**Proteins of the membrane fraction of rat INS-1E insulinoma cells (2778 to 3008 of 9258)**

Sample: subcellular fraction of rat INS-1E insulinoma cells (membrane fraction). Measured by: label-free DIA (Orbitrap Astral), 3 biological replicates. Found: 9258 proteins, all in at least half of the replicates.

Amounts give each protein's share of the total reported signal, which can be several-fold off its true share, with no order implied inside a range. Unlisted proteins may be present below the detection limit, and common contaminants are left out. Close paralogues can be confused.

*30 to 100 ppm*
- 2510039O18Rikl, RIKEN cDNA 2510039O18 gene like [A0A8I5ZM35]
- Abca1, P-type phospholipid transporter [A0A8I5ZLK5]
- Abcb9, ABC-type oligopeptide transporter ABCB9 [Q9QYJ4]
- Abcd1, ATP-binding cassette sub-family D member 1 [D3ZHR2]
- Abcg3l1, ATP-binding cassette, sub-family G (WHITE), member 3-like 1 [Q4KM08]
- Abhd10, Palmitoyl-protein thioesterase ABHD10, mitochondrial [Q5I0K5]
- Acot2, Acyl-coenzyme A thioesterase 2, mitochondrial [O55171]
- Acot3, Acyl-CoA thioesterase 3 [A0A8I6A6H9]
- Acsf3, Acyl-CoA synthetase family member 3 [D3ZUX7]
- Ak4, Adenylate kinase 4, mitochondrial [Q9WUS0]
- Aldh4a1, Multifunctional fusion protein [A0ABK0L3W9]
- Aplp1, Amyloid beta precursor like protein 1 [F1LRS5]
- App, Amyloid-beta precursor protein [P08592]
- Aptx, Aprataxin [Q8K4H4]
- Arglu1, Arginine and glutamate-rich protein 1 [Q5BJT0]
- Arhgef7, Rho guanine nucleotide exchange factor 7 [A0A8I6AP31]
- Arid1b, AT-rich interaction domain 1B [A0A0G2JVD3]
- Arpc2, Actin-related protein 2/3 complex subunit 2 [P85970]
- Atp11a, Phospholipid-transporting ATPase [D4A7K5]
- Atp11b, Phospholipid-transporting ATPase [A0ABK0KX31]
- Atr, Serine/threonine-protein kinase ATR [D3Z822]
- Atxn2, Ataxin 2 [A0A8I6GHJ9]
- B3galt6, Hexosyltransferase [D3ZQC1]
- B4galt5, Beta-1,4-galactosyltransferase [A0A0G2K3K5]
- B4gat1, Beta-1,4-glucuronyltransferase 1 [D3ZHA1]
- Babam2, BRISC and BRCA1-A complex member 2 [Q6P7Q1]
- Bace2, Beta-secretase 2 [Q6IE75]
- Bag2, BAG family molecular chaperone regulator 2 [B0BN74]
- Bag6, Large proline-rich protein BAG6 [Q6MG49]
- Bccip, BRCA2 and CDKN1A interacting protein [D3ZB65]
- Bet1l, Bet1 golgi vesicular membrane trafficking protein-like [A0A0G2JSM4]
- Bltp2, Ribosomal protein S6 kinase related [F1LSX1]
- Bmal1, Basic helix-loop-helix ARNT-like protein 1 [D3ZT62]
- Bod1l1, Biorientation of chromosomes in cell division 1-like 1 [M0RC54]
- Brat1, Integrator complex assembly factor BRAT1 [D3ZSM9]
- Brk1, Protein BRICK1 [D3ZUP5]
- Brms1l, BRMS1 like transcriptional repressor [D3Z9D3]
- C10h5orf15, Similar to human chromosome 5 open reading frame 15 [D3ZQ77]
- Cacna2d1, Calcium voltage-gated channel auxiliary subunit alpha2delta 1 [A0A0G2K8L7]
- Cadm4, Cell adhesion molecule 4 [Q1WIM1]
- Cars2, cysteine--tRNA ligase [A0ABZ3NNM1]
- Cbr4, 3-oxoacyl-[acyl-carrier-protein] reductase [Q7TS56]
- Ccny, Cyclin Y [A0A8I5ZU57]
- Celf3, CUGBP Elav-like family member 3 [A0A8I6AGJ7]
- Cep41, Centrosomal protein of 41 kDa [Q4KM37]
- Champ1, Chromosome alignment-maintaining phosphoprotein 1 [A6IWF8]
- Chmp6, Charged multivesicular body protein 6 [D3ZDR2]
- Chpf2, Hexosyltransferase [D4ADR5]
- Commd5, COMM domain-containing protein 5 [Q9ERR2]
- Cops2, COP9 signalosome complex subunit 2 [P61203]
- Coq8a, Atypical kinase COQ8A, mitochondrial [Q5BJQ0]
- Coq9, Ubiquinone biosynthesis protein COQ9, mitochondrial [Q68FT1]
- Crebbp, histone acetyltransferase [F1M9G7]
- Cst3, Cystatin-C [P14841]
- Cstf1, Cleavage stimulation factor subunit 1 [Q5BJQ6]
- Ctdspl2, CTD small phosphatase-like protein 2 [Q5XIK8]
- Ctnnd2, Catenin delta 2 [F1M787]
- Cul2, Cullin 2 [D4A0H4]
- Cyp2s1, Cytochrome P450 [D4A820]
- Daglb, Diacylglycerol lipase-beta [A0A0U1RRW6]
- Ddx49, Probable ATP-dependent RNA helicase DDX49 [E9PTF0]
- Ddx55, ATP-dependent RNA helicase [D3ZX56]
- Dip2c, Disco-interacting protein 2 homolog C [A0ABK0LXM4]
- Dmac1, Distal membrane arm assembly component 1 [A0ABK0L7U9]
- Dnajc11, DnaJ homolog subfamily C member 11 [A6IUF7]
- Dpy19l3, Dpy-19 like C-mannosyltransferase 3 [D4A9G5]
- Dpysl5, Dihydropyrimidinase-related protein 5 [Q9JHU0]
- Dtd1, D-aminoacyl-tRNA deacylase [A0A8I6A4Q0]
- Dym, Dymeclin [B4F766]
- Edem3, alpha-1,2-Mannosidase [A0A8I6AKY3]
- Eef1e1, Eukaryotic translation elongation factor 1 epsilon 1 [A0ABK0LXJ9]
- Eepd1, Endonuclease/exonuclease/phosphatase family domain-containing protein 1 [Q5XI74]
- Eif2b3, Translation initiation factor eIF2B subunit gamma [P70541]
- Emsy, EMSY transcriptional repressor, BRCA2 interacting [A0A8I5YCB7]
- ENSRNOG00000070921, SEC24 homolog D, COPII coat complex component [A0A8I6AII2]
- Ephx1, Epoxide hydrolase 1 [P07687]
- Ercc2, DNA 5'-3' helicase [A0A8I6AH26]
- Eri1, 3'-5' exoribonuclease 1 [Q5FVR4]
- Exoc2, Exocyst complex component 2 [A0A0G2K416]
- Exoc4, Exocyst complex component Sec8 [M0RBF8]
- Exosc5, Exosome complex component RRP46 [A0A8I6GL66]
- Fam174b, Family with sequence similarity 174, member B [A0ABK0LPV2]
- Fam20b, FAM20B, glycosaminoglycan xylosylkinase [D3ZUZ4]
- Fastkd5, FAST kinase domains 5 [A0A8I6AAM0]
- Fbxl14, F-box/LRR-repeat protein 14 [A0A8I6GI29]
- Fbxo38, F-box protein 38 [D3ZIK8]
- Fn3krp, protein-ribulosamine 3-kinase [F7F739]
- Foxred1, FAD-dependent oxidoreductase domain-containing protein 1 [D3ZEH2]
- Foxred2, FAD-dependent oxidoreductase domain containing 2 [A0ABK0LPK0]
- Frmd8, FERM domain-containing protein 8 [Q5U2R3]
- Gak, Cyclin-G-associated kinase [P97874]
- Galr1, Galanin receptor type 1 [Q62805]
- Gnai1, Guanine nucleotide-binding protein G(i) subunit alpha-1 [P10824]
- Gnpat, Dihydroxyacetone phosphate acyltransferase [Q9ES71]
- Golm1, Golgi membrane protein 1 [A0A8I5ZPY1]
- Gpam, Glycerol-3-phosphate acyltransferase 1, mitochondrial [A0A0G2JV22]
- Gpd1, Glycerol-3-phosphate dehydrogenase [NAD(+)], cytoplasmic [O35077]
- Gps1, COP9 signalosome complex subunit 1 [P97834]
- Gxylt1, Glucoside xylosyltransferase 1 [Q6GX83]
- Hagh, Hydroxyacylglutathione hydrolase, mitochondrial [O35952]
- Hax1, HCLS1-associated protein X-1 [Q7TSE9]
- Iba57, Iron-sulfur cluster assembly factor IBA57, mitochondrial [D4ADG2]
- Igfbp7, Insulin-like growth factor binding protein 7 [F1M9B2]
- Igtp, Interferon gamma induced GTPase [A0A0G2K471]
- Ints12, Integrator complex subunit 12 [Q68FR3]
- Ints15, Integrator complex subunit 15 [F1M0G5]
- Isy1, Pre-mRNA-splicing factor ISY1 homolog [Q6AYB3]
- Itgav, Integrin subunit alpha V [F1LZX9]
- Jade2, Jade family PHD finger 2 [A0ABK0LGU8]
- Jag2, Delta-like protein [E9PU23]
- Kdsr, 3-dehydrosphinganine reductase [A0A8I6AMK1]
- Kmt2b, Histone-lysine N-methyltransferase 2B [A0A0G2K1E3]
- Kpna6, Importin subunit alpha [A0A0G2JZS1]
- Krit1, Krev interaction trapped protein 1 [G3V8Z6]
- Lamtor1, Ragulator complex protein LAMTOR1 [Q6P791]
- Lancl2, LanC-like protein 2 [Q68FQ9]
- Ldah, Lipid droplet-associated hydrolase [Q5HZX7]
- Ldb1, LIM domain binding 1 [A0A0G2JVQ2]
- Ldlr, Low-density lipoprotein receptor [G3V7A5]
- Lsg1, Large subunit GTPase 1 homolog [Q5BJT6]
- Lsr, Lipolysis-stimulated lipoprotein receptor [Q9WU74]
- Malsu1, Mitochondrial assembly of ribosomal large subunit 1 [D3ZZ37]
- Man1b1, Endoplasmic reticulum mannosyl-oligosaccharide 1,2-alpha-mannosidase [B2GUY0]
- Man2a2, Alpha-mannosidase [A0A0G2JWG1]
- Manba, Beta-mannosidase [A0ABK0M2P7]
- Map7, Microtubule-associated protein 7 [A0A8I6AJJ5]
- Mcm2, DNA replication licensing factor MCM2 [D3ZP96]
- Med16, Mediator of RNA polymerase II transcription subunit 16 [A0A1W2Q603]
- Mepce, RNA methyltransferase [G3V656]
- Metap1, Methionine aminopeptidase [D3ZE72]
- Mgat1, Alpha-1,3-mannosyl-glycoprotein 2-beta-N-acetylglucosaminyltransferase [Q09325]
- Mix23, Protein MIX23 [A0A8I5ZWL7]
- Mrm3, Mitochondrial rRNA methyltransferase 3 [D3ZQG0]
- Mrpl12, Large ribosomal subunit protein bL12m [D3ZXF9]
- Mrpl42, Large ribosomal subunit protein mL42 [A0A8I6A7N4]
- Mrps12, Small ribosomal subunit protein uS12m [A0ABK0M531]
- Mterf2, Transcription termination factor 2, mitochondrial [Q5XIE2]
- Myl6, Myosin light polypeptide 6 [Q64119]
- Myl6bl1, Myosin light chain 6B like 1 [D3ZHA7]
- Myl9, Myosin light chain 9 [B0BMS8]
- Naa20, N-alpha-acetyltransferase 20 [B2RZ44]
- Nbeal2, Neurobeachin-like 2 [A0ABK0KY16]
- Ncam2, Neural cell adhesion molecule 2 [A0ABK0LEM6]
- Ncapd2, Condensin complex subunit 1 [A0A0G2JWH3]
- Ndufaf1, Complex I intermediate-associated protein 30, mitochondrial [F1LWG4]
- Ndufaf6, NADH dehydrogenase (ubiquinone) complex I, assembly factor 6 [D3ZN43]
- Necap1, Adaptin ear-binding coat-associated protein 1 [P69682]
- Nol4, Nucleolar protein 4 [D4A3P4]
- Nom1, Nucleolar MIF4G domain-containing protein 1 [A0A8I6AUC8]
- Npdc1, Neural proliferation differentiation and control protein 1 [A0A8I6AS12]
- Ns5atp4, LOC361985 protein [Q4KMA3]
- Pcnt, Pericentrin [A0ABK0LT86]
- Pcsk1n, ProSAAS [Q9QXU9]
- Pdap1, 28 kDa heat- and acid-stable phosphoprotein [Q62785]
- Pde12, Phosphodiesterase 12 [A0A0G2K965]
- Pdp1, [Pyruvate dehydrogenase [acetyl-transferring]]-phosphatase 1, mitochondrial [O88483]
- Pigg, Phosphatidylinositol glycan anchor biosynthesis, class G [M0R9J2]
- Pigx, GPI alpha-1,4-mannosyltransferase I, stabilizing subunit [Q60GF7]
- Pisd, Phosphatidylserine decarboxylase proenzyme, mitochondrial [D3ZAW2]
- Polr1a, DNA-directed RNA polymerase subunit [G3V7B7]
- Polr1b, DNA-directed RNA polymerase subunit beta [F1LM57]
- Polr1e, RNA polymerase I subunit E [B0BN64]
- Ppt2, Lysosomal thioesterase PPT2 [O70489]
- Prcc, Proline rich mitotic checkpoint control factor [A0ABK0L0D6]
- Pros1, Vitamin K-dependent protein S [P53813]
- Pus7l, Pseudouridine synthase 7 like [A0ABK0LC41]
- Ranbp2, E3 SUMO-protein ligase RanBP2 [A0A8I5YC36]
- Rbmx2, RNA-binding motif protein, X-linked 2 [B0BN49]
- Rbmxl1, Rbmx like 1 [A0A8I5ZN66]
- Rfx3, Transcription factor RFX3 [A0A8I5Y6Y1]
- Rint1, RAD50-interacting protein 1 [A0A8I5ZVY6]
- Rraga, Ras-related GTP-binding protein A [Q63486]
- Rrp1, Ribosomal RNA processing 1 [Q5M9F3]
- Sbf1, SET binding factor 1 [A0ABK0L7E2]
- Sdad1, Protein SDA1 homolog [Q5XIQ5]
- Sdcbp, Syntenin-1 [Q9JI92]
- Sema4f, Semaphorin-4F [Q9Z143]
- Septin10, Septin-10 [Q5PQK1]
- Sgf29, SAGA-associated factor 29 [P0C606]
- Sh2b2, SH2B adapter protein 2 [Q9Z200]
- Siae, Sialate O-acetylesterase [A0A0A0MY22]
- Slc35a1, Solute carrier family 35 member A1 [A0A0G2JZH4]
- Slc4a1ap, Solute carrier family 4 member 1 adaptor protein [A0A8I6A1K0]
- Slc9a6, Sodium/hydrogen exchanger 6 [D3ZJ86]
- Slit1, Slit homolog 1 protein [O88279]
- Slmap, Sarcolemma associated protein [D3ZKE6]
- Smarcc1, SWI/SNF related, matrix associated, actin dependent regulator of chromatin, subfamily c, member 1 [A0A0G2K9D6]
- Smc1b, Structural maintenance of chromosomes protein [D3ZE73]
- Smim26, Small integral membrane protein 26 [D4ABV0]
- Sncb, Beta-synuclein [Q63754]
- Snx13, Sorting nexin 13 [A0A8I6GI34]
- Srd5a3, Polyprenal reductase [Q5RJM1]
- Srebf2, Sterol regulatory element-binding protein 2 [Q3T1I5]
- Srrm2, Serine/arginine repetitive matrix 2 [A0A8I6A2Y2]
- St18, ST18 C2H2C-type zinc finger transcription factor [D3ZTP6]
- Tfip11, Tuftelin-interacting protein 11 [Q5U2Y6]
- Thoc2l, THO complex subunit 2 [F1LZ00]
- Thoc7, THO complex subunit 7 [A0A8I6ABD9]
- Tmem14c, Transmembrane protein 14C [B0BNJ9]
- Tmem168, Transmembrane protein 168 [Q5PQM0]
- Tmem254, Transmembrane protein 254 [Q5U220]
- Tmem63a, Transmembrane protein 63a [A0ABK0LPC4]
- Tnpo3, Transportin 3 [D4AAM0]
- Tom1l2, Target of myb1 like 2 membrane trafficking protein [A0A8I5ZT36]
- Tpr, Nucleoprotein TPR [A0A8I6ALQ6]
- Tpx2, TPX2, microtubule nucleation factor [A0A0G2JT92]
- Trappc4, Trafficking protein particle complex subunit [A0A0G2JSL2]
- Trappc5, Trafficking protein particle complex subunit 5 [B0BNE3]
- Trappc9, Trafficking protein particle complex subunit 9 [E9PU02]
- Trim56, E3 ubiquitin-protein ligase TRIM56 [A0A8I6G8D1]
- Tsr1, Pre-rRNA-processing protein TSR1 homolog [D3ZEM8]
- Tubgcp2, Gamma-tubulin complex component [A6HXD6]
- Twnk, Twinkle mtDNA helicase [A0ABK0LFN5]
- Tyw1, tRNA 4-demethylwyosine synthase (AdoMet-dependent) [A0ABZ3NNP0]
- Ube2v1l1, Ubiquitin conjugating enzyme E2 V1 [A0ABK0LZ33]
- Ubqln1, Ubiquilin 1 [A0A8I5ZXD7]
- Uhrf1, E3 ubiquitin-protein ligase UHRF [A0A0G2JXJ2]
- Vars2, Valine--tRNA ligase, mitochondrial [A0ABK0L3Q4]
- Vps39, VPS39 subunit of HOPS complex [A0A0G2KA50]
- Wasf1, Actin-binding protein WASF1 [Q5BJU7]
- Wdr1, WD repeat-containing protein 1 [Q5RKI0]
- Wdr12, Ribosome biogenesis protein WDR12 [P61480]
- Wdr48, WD repeat-containing protein 48 [A0A0G2KAW5]
- Wdr7, WD repeat-containing protein 7 [Q9ERH3]
- Wiz, WIZ zinc finger [A0A8I5ZPR7]
- Yipf6, Protein YIPF6 [Q4QQU5]
- Ythdc2, 3'-5' RNA helicase YTHDC2 [A0A8I5ZKH1]
- Zdhhc5, Palmitoyltransferase ZDHHC5 [Q2THW7]
- Zfp276, Zinc finger protein 276 [F1LN08]
- Zfta, Zinc finger translocation associated [F1LWF3]
- Zgrf1, 5'-3' DNA helicase ZGRF1 [A0A8I5Y8G8]